eif3b.S, Eukaryotic translation initiation factor 3 subunit B, Xenopus laevis

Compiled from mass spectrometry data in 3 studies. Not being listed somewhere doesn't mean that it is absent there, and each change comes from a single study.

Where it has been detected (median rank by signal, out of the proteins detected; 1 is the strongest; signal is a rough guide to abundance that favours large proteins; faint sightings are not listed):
* oocytes | #580 of 5100 (1 study)
* animal cap blastomeres | #490 of 740 (1 study)

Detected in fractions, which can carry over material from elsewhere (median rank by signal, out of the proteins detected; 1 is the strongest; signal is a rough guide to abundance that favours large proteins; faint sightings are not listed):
* egg extract, sucrose gradient fraction | #75 of 2000 (1 study)